## Leu-Gly-Leu

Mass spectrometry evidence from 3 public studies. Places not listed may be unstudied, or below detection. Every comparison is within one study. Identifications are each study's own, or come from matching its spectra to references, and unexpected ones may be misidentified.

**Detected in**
* jejunum lumen (Homo sapiens): 1 study
* hepatopancreas (Palaemon serratus): 1 study
* small intestine lumen (microbial community with Homo sapiens): 1 study
* stool (microbial community with Homo sapiens): 1 study

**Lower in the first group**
* male vs female gonads — gonads of adult male Palaemon serratus prawns vs gonads of adult female Palaemon serratus prawns — 1.8-fold (n=10)